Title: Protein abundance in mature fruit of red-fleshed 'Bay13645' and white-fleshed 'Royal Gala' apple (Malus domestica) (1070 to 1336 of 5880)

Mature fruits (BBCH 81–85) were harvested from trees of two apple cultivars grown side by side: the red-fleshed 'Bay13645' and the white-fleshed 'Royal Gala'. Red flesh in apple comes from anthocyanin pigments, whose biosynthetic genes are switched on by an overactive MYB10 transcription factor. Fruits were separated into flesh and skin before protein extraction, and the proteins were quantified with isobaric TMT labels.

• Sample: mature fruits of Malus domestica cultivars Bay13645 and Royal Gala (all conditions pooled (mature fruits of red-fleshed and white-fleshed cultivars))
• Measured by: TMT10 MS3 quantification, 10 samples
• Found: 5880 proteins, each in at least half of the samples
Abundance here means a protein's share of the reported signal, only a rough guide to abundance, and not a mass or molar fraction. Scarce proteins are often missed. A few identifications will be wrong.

DVH24_025594 (pyruvate, phosphate dikinase): 0.021%; DVH24_018163 (Myosin-17-like): 0.021%; DVH24_029406 (60S ribosomal protein L31): 0.02%; DVH24_021398 (DNA helicase): 0.02%; DVH24_028520 (Ribosomal protein L32e): 0.02%; DVH24_013705 (Pyruvate kinase C-terminal domain-containing protein): 0.02%; DVH24_039130 (cyanoalanine nitrilase): 0.02%; DVH24_003444 (Sugar phosphate transporter domain-containing protein): 0.02%; DVH24_013392 (Uncharacterized protein): 0.02%; DVH24_019588 (Uncharacterized protein): 0.02%; DVH24_013649 (AB hydrolase-1 domain-containing protein): 0.02%; DVH24_020418 (Signal peptidase complex subunit 2): 0.02%; DVH24_017941 (Coatomer subunit beta): 0.02%; DVH24_032357 (Uncharacterized protein): 0.02%; DVH24_011389 (NADH:ubiquinone oxidoreductase intermediate-associated protein 30 domain-containing protein): 0.02%; DVH24_015613 (Arf-GAP domain-containing protein): 0.02%; DVH24_037177 (Uncharacterized protein): 0.02%; DVH24_039188 (Strictosidine synthase conserved region domain-containing protein): 0.02%.
DVH24_018983 (Uncharacterized protein): 0.02%; DVH24_001265 (UBX domain-containing protein): 0.02%; DVH24_027139 (Peptidase A1 domain-containing protein): 0.02%; DVH24_026612 (acetyl-CoA carboxytransferase): 0.02%; DVH24_017075 (Histone H2A): 0.02%; DVH24_029358 (Phosphotransferase): 0.02%; DVH24_032037 (Eukaryotic translation initiation factor 3 subunit M): 0.02%; DVH24_019043 (Fumarate lyase N-terminal domain-containing protein): 0.02%; DVH24_029461 (Uncharacterized protein): 0.02%; DVH24_000681 (Cytochrome P450): 0.02%; DVH24_006008 (L-ascorbate peroxidase): 0.02%; DVH24_042413 (J domain-containing protein): 0.02%; DVH24_007808 (Uncharacterized protein): 0.02%; MdSPDS2a (spermidine synthase): 0.02%; DVH24_005278 (Uncharacterized protein): 0.02%; DVH24_015828 (AP-4 complex subunit epsilon): 0.02%; DVH24_026592 (MPN domain-containing protein): 0.02%; DVH24_015202 (Xaa-Pro aminopeptidase P): 0.02%.
DVH24_024366 (HTH myb-type domain-containing protein): 0.02%; DVH24_009559 (Chlorophyll a-b binding protein, chloroplastic): 0.02%; DVH24_002599 (Vacuolar protein sorting-associated protein 51 homolog): 0.02%; DVH24_040144 (Uncharacterized protein): 0.02%; DVH24_029684 (Fe2OG dioxygenase domain-containing protein): 0.02%; DVH24_022695 (phosphopyruvate hydratase): 0.02%; DVH24_036931 (ER membrane protein complex subunit 10): 0.02%; DVH24_013994 (Hyaluronan/mRNA-binding protein domain-containing protein): 0.02%; DVH24_042556 (Uncharacterized protein): 0.019%; DVH24_031692 (Uncharacterized protein): 0.019%; DVH24_004778 (UBC core domain-containing protein): 0.019%; DVH24_022206 (Ferredoxin--NADP reductase, chloroplastic): 0.019%; DVH24_042083 (Dirigent protein): 0.019%; DVH24_028671 (Uncharacterized protein): 0.019%; DVH24_014950 (Uncharacterized protein): 0.019%; DVH24_015179 (ACB domain-containing protein): 0.019%; DVH24_010675 (Glutathione reductase): 0.019%; DVH24_017576 (Mitochondrial proton/calcium exchanger protein): 0.019%.
UVR8 (UV resistance locus 8 protein): 0.019%; DVH24_016462 (Cation-transporting ATPase): 0.019%; DVH24_027846 (Uncharacterized protein): 0.019%; DVH24_000329 (Ribosomal eL28/Mak16 domain-containing protein): 0.019%; DVH24_038546 (phosphopyruvate hydratase): 0.019%; DVH24_040775 (Serine/threonine-protein phosphatase): 0.019%; DVH24_030921 (Pro-apoptotic serine protease NMA111): 0.019%; DVH24_030298 (5-amino-6-(5-phosphoribosylamino)uracil reductase): 0.019%; DVH24_014572 (Peroxisomal membrane protein 11C): 0.019%; DVH24_026144 (Branched-chain-amino-acid aminotransferase): 0.019%; FPPS (Farnesyl pyrophosphate synthase): 0.019%; DVH24_035515 (AMP-dependent synthetase/ligase domain-containing protein): 0.019%; DVH24_000643 (Calcium-transporting ATPase): 0.019%; DVH24_037072 (DYW domain-containing protein): 0.019%; DVH24_017072 (16 kDa subunit of oxygen evolving system of photosystem II): 0.019%; DVH24_033223 (Cupin type-1 domain-containing protein): 0.019%; DVH24_031988 (U-box domain-containing protein): 0.019%; DVH24_007533 (Carboxypeptidase): 0.019%.
DVH24_005912 (Uncharacterized protein): 0.019%; DVH24_035431 (Glutamate decarboxylase): 0.019%; DVH24_039988 (DUF538 domain-containing protein): 0.019%; DVH24_016955 (Aminomethyltransferase): 0.019%; DVH24_041325 (GATA-type domain-containing protein): 0.019%; DVH24_023591 (Phosphatase PP2A regulatory subunit A/Splicing factor 3B subunit 1-like HEAT repeat domain-containing protein): 0.019%; DVH24_031356 (J domain-containing protein): 0.019%; DVH24_016971 (VOC domain-containing protein): 0.019%; DVH24_040399 (Fructose-bisphosphate aldolase): 0.019%; DVH24_012433 (MPN domain-containing protein): 0.019%; DVH24_033675 (Protein kinase domain-containing protein): 0.019%; DVH24_018392 (SAC domain-containing protein): 0.019%; GAD2 (Glutamate decarboxylase): 0.019%; DVH24_017270 (Homeobox domain-containing protein): 0.019%; DVH24_020088 (Enoyl reductase (ER) domain-containing protein): 0.019%; DVH24_007824 (GDP-L-fucose synthase): 0.019%; DVH24_003931 (FAS1 domain-containing protein): 0.019%; DVH24_035033 (FAD-binding FR-type domain-containing protein): 0.019%.
DVH24_006739 (Citrate synthase): 0.019%; DVH24_037372 (Cytochrome c domain-containing protein): 0.019%; DVH24_034141 (Uncharacterized protein): 0.019%; DVH24_037071 (CSC1-like protein HYP1): 0.019%; DVH24_041046 (Uncharacterized protein): 0.019%; DVH24_026831 (inorganic diphosphatase): 0.019%; DVH24_021866 (acetylornithine transaminase): 0.018%; DVH24_036507 (Essential protein Yae1 N-terminal domain-containing protein): 0.018%; DVH24_010042 (Uncharacterized protein): 0.018%; DVH24_041163 (FRIGIDA-like protein): 0.018%; DVH24_017522 (CSC1-like protein ERD4): 0.018%; DVH24_008956 (NTF2 domain-containing protein): 0.018%; DVH24_015678 (EF-hand domain-containing protein): 0.018%; DVH24_023453 (Transmembrane 9 superfamily member): 0.018%; DVH24_023381 (Enoyl reductase (ER) domain-containing protein): 0.018%; DVH24_035686 (MHD domain-containing protein): 0.018%; DVH24_038927 (Lactoylglutathione lyase): 0.018%; DVH24_032508 (AMP-dependent synthetase/ligase domain-containing protein): 0.018%.
DVH24_019632 (S-formylglutathione hydrolase): 0.018%; DVH24_034482 (Nucleoside phosphorylase domain-containing protein): 0.018%; DVH24_025710 (K Homology domain-containing protein): 0.018%; RLP1 (Leucine-rich repeat receptor-like protein): 0.018%; DVH24_022819 (hydroxyacylglutathione hydrolase): 0.018%; DVH24_000840 (Protein transport protein SEC23): 0.018%; DVH24_031390 (Aminotransferase class I/classII large domain-containing protein): 0.018%; DVH24_012834 (Allene oxide synthase): 0.018%; DVH24_006597 (Carboxypeptidase): 0.018%; DVH24_018083 (Saposin B-type domain-containing protein): 0.018%; DVH24_016808 (PPM-type phosphatase domain-containing protein): 0.018%; DVH24_004081 (GrpE protein homolog): 0.018%; DVH24_006897 (AMP-dependent synthetase/ligase domain-containing protein): 0.018%; DVH24_015727 (Glycoside hydrolase family 31 N-terminal domain-containing protein): 0.018%; DVH24_025718 (Exocyst complex component SEC5): 0.018%; DVH24_036514 (Calreticulin): 0.018%; DVH24_004218 (Tryptophan synthase): 0.018%; DVH24_015913 (Cysteine proteinase inhibitor): 0.018%.
DVH24_021842 (T-complex protein 1 subunit gamma): 0.018%; DVH24_039123 (RuvB-like helicase): 0.018%; DVH24_023938 (Phenylalanine ammonia-lyase): 0.018%; DVH24_027470 (RWD domain-containing protein): 0.018%; DVH24_027216 (Cullin family profile domain-containing protein): 0.018%; DVH24_040632 (Purple acid phosphatase): 0.018%; DVH24_041047 (HORMA domain-containing protein): 0.018%; DVH24_024064 (Uncharacterized protein): 0.018%; DVH24_012362 (MHD1 domain-containing protein): 0.018%; DVH24_034700 (Major facilitator superfamily (MFS) profile domain-containing protein): 0.018%; DVH24_022272 (Uncharacterized protein): 0.018%; DVH24_041650 (RanBD1 domain-containing protein): 0.018%; DVH24_011620 (UspA domain-containing protein): 0.018%; DVH24_041069 (sphinganine-1-phosphate aldolase): 0.018%; DVH24_019584 (Insulin-degrading enzyme-like 1, peroxisomal): 0.018%; DVH24_013674 (Cytochrome P450 77A3): 0.018%; DVH24_012435 (Succinate dehydrogenase subunit 5, mitochondrial): 0.018%; DVH24_020339 (Reticulon-like protein): 0.018%.
DVH24_029560 (beta-ketoacyl-[acyl-carrier-protein] synthase I): 0.017%; DVH24_020213 (NmrA-like domain-containing protein): 0.017%; DVH24_003733 (Ras-related protein RABA1f): 0.017%; DVH24_003726 (Enoyl reductase (ER) domain-containing protein): 0.017%; DVH24_016783 (O-fucosyltransferase family protein): 0.017%; DVH24_037805 (Co-chaperone protein p23): 0.017%; nad7 (NADH dehydrogenase subunit 7): 0.017%; DVH24_023596 (Cytochrome P450): 0.017%; DVH24_010174 (N-acyl-aliphatic-L-amino acid amidohydrolase): 0.017%; DVH24_025830 (Uncharacterized protein): 0.017%; DVH24_014593 (RCK N-terminal domain-containing protein): 0.017%; DVH24_004118 (Aspartic proteinase): 0.017%; DVH24_012322 (Beta-adaptin appendage C-terminal subdomain domain-containing protein): 0.017%; DVH24_024727 (Cytochrome b5 heme-binding domain-containing protein): 0.017%; DVH24_018748 (proteasome endopeptidase complex): 0.017%; DVH24_028956 (MI domain-containing protein): 0.017%; DVH24_007993 (Short-chain dehydrogenase/reductase): 0.017%; DVH24_017704 (CYTH domain-containing protein): 0.017%.
DVH24_028915 (Uncharacterized protein): 0.017%; OPR10 (12-oxophytodienoate reductase): 0.017%; DVH24_027245 (AIG1-type G domain-containing protein): 0.017%; DVH24_039776 (argininosuccinate synthase): 0.017%; DVH24_032958 (Eukaryotic translation initiation factor 3 subunit G): 0.017%; DVH24_014427 (Phosphofructokinase domain-containing protein): 0.017%; DVH24_035901 (Aconitase A/isopropylmalate dehydratase small subunit swivel domain-containing protein): 0.017%; DVH24_015326 (ribose-5-phosphate isomerase): 0.017%; DVH24_017215 (Thioredoxin domain-containing protein): 0.017%; DVH24_018385 (HMG box domain-containing protein): 0.017%; DVH24_008157 (Calcium-dependent protein kinase): 0.017%; DVH24_002663 (Co-chaperone protein p23): 0.017%; DVH24_023655 (AMP-dependent synthetase/ligase domain-containing protein): 0.017%; DVH24_008537 (Aspartyl aminopeptidase): 0.017%; DVH24_030986 (Major facilitator superfamily (MFS) profile domain-containing protein): 0.017%; DVH24_008935 (Flavonoid 3 hydroxylase IIa): 0.017%; DVH24_007566 (Uncharacterized protein): 0.017%; DVH24_016681 (Uncharacterized protein): 0.017%.
DVH24_001548 (NAD(P)-binding domain-containing protein): 0.017%; DVH24_001181 (EndoU domain-containing protein): 0.017%; DVH24_027709 (Plasma membrane ATPase): 0.017%; DVH24_007522 (SMP-30/Gluconolactonase/LRE-like region domain-containing protein): 0.017%; DVH24_029525 (Cysteine proteinase): 0.017%; DVH24_026195 (RuvB-like helicase): 0.017%; DVH24_003071 (homogentisate 1,2-dioxygenase): 0.017%; DVH24_034502 (Peptidyl-prolyl cis-trans isomerase): 0.017%; DVH24_009297 (Peroxidase): 0.017%; DVH24_036753 (ER membrane protein complex subunit 2): 0.017%; DVH24_012033 (Dehydrogenase E1 component domain-containing protein): 0.017%; CIPK09 (non-specific serine/threonine protein kinase): 0.017%; DVH24_037339 (RRM domain-containing protein): 0.017%; DVH24_024376 (Ferritin): 0.017%; LOX8b (Lipoxygenase): 0.017%; DVH24_004013 (serine O-acetyltransferase): 0.017%; PG1 (Polygalacturonase): 0.016%; DVH24_019958 (FAD/NAD(P)-binding domain-containing protein): 0.016%.
DVH24_013817 (diaminopimelate epimerase): 0.016%; DVH24_015655 (Nucleolar GTP-binding protein 1): 0.016%; DVH24_013260 (NEDD8-activating enzyme E1 catalytic subunit): 0.016%; DVH24_011197 (Tubulin beta chain): 0.016%; DVH24_012648 (AAA+ ATPase domain-containing protein): 0.016%; DVH24_009981 (HMA domain-containing protein): 0.016%; DVH24_037572 (Calcium-dependent protein kinase): 0.016%; DVH24_011049 (GST C-terminal domain-containing protein): 0.016%; DVH24_031257 (J domain-containing protein): 0.016%; DVH24_031902 (60S ribosomal protein L34): 0.016%; DVH24_002636 (MHD2 domain-containing protein): 0.016%; DVH24_041586 (RNA helicase): 0.016%; DVH24_004876 (cysteine-S-conjugate beta-lyase): 0.016%; DVH24_019087 (GrpE protein homolog): 0.016%; DVH24_003047 (DJ-1/PfpI domain-containing protein): 0.016%; DVH24_030844 (HTH cro/C1-type domain-containing protein): 0.016%; DVH24_031701 (Golgin candidate 6): 0.016%; DVH24_005048 (J domain-containing protein): 0.016%.
DVH24_002514 (inorganic diphosphatase): 0.016%; DVH24_022553 (HMA domain-containing protein): 0.016%; DVH24_016708 (MHD domain-containing protein): 0.016%; LAR1 (Leucoanthocyanidin reductase 1): 0.016%, found in 9 of 10; DVH24_001268 (Uncharacterized protein): 0.016%; DVH24_000842 (phosphoribosylformylglycinamidine synthase): 0.016%; DVH24_019389 (RNA helicase): 0.016%; DVH24_011531 (allantoinase): 0.016%; DVH24_005633 (Nicalin): 0.016%; DVH24_036547 (Serine/threonine-protein phosphatase): 0.016%; DVH24_017305 (Mg-protoporphyrin IX chelatase): 0.016%; DVH24_042099 (Serine/threonine-protein phosphatase): 0.016%; DVH24_031460 (4-coumarate--CoA ligase): 0.016%; DVH24_033923 (Asparagine synthetase [glutamine-hydrolyzing]): 0.016%; DVH24_016350 (Ribosomal protein eL8/eL30/eS12/Gadd45 domain-containing protein): 0.016%; DVH24_022821 (Import inner membrane translocase subunit): 0.016%; DVH24_020537 (ENTH domain-containing protein): 0.016%; DVH24_018553 (NADP-dependent oxidoreductase domain-containing protein): 0.016%.
DVH24_038616 (AAA+ ATPase domain-containing protein): 0.016%; DVH24_041844 (galactinol--sucrose galactosyltransferase): 0.016%; MdUFGT1-1 (Glycosyltransferase): 0.016%; DVH24_023498 (Uncharacterized protein): 0.016%; DVH24_017690 (Uncharacterized protein): 0.016%; DVH24_041840 (Proteasome activator subunit 4): 0.016%; DVH24_011869 (GH18 domain-containing protein): 0.016%; DVH24_001050 (RRM domain-containing protein): 0.016%; DVH24_014450 (Kinesin motor domain-containing protein): 0.016%; DVH24_027251 (CS domain-containing protein): 0.016%; DVH24_042279 (4-hydroxy-3-methylbut-2-enyl diphosphate reductase): 0.016%; DVH24_006704 (Translation elongation factor EF1B beta/delta subunit guanine nucleotide exchange domain-containing protein): 0.016%; DVH24_029493 (Uncharacterized protein): 0.016%; DVH24_030781 (glutathione transferase): 0.016%; DVH24_005285 (Exocyst complex component Sec8): 0.016%; DVH24_022099 (Inositol-1-monophosphatase): 0.016%; DVH24_019202 (Glutathione peroxidase): 0.015%; DVH24_012620 (Legumain prodomain domain-containing protein): 0.015%.
DVH24_005093 (TBCC domain-containing protein 1): 0.015%; DVH24_042258 (Long-chain-fatty-acid--CoA ligase): 0.015%; DVH24_029076 (UBA domain-containing protein): 0.015%; DVH24_008486 (glutamate-1-semialdehyde 2,1-aminomutase): 0.015%; DVH24_007717 (Protein kinase domain-containing protein): 0.015%; DVH24_030161 (Mitochondrial outer membrane protein porin 2-like): 0.015%; DVH24_016532 (CRAL-TRIO domain-containing protein): 0.015%; DVH24_023712 (RRM domain-containing protein): 0.015%; DVH24_007021 (Enoyl reductase (ER) domain-containing protein): 0.015%; DVH24_028539 (peptidylprolyl isomerase): 0.015%; DVH24_012029 (Methyltransferase PMT26): 0.015%; DVH24_022126 (Protein ROOT HAIR DEFECTIVE 3 homolog): 0.015%; DVH24_018496 (Ferredoxin--NADP reductase, chloroplastic): 0.015%; DVH24_024397 (Uncharacterized protein): 0.015%; DVH24_038236 (Farnesyl pyrophosphate synthase): 0.015%.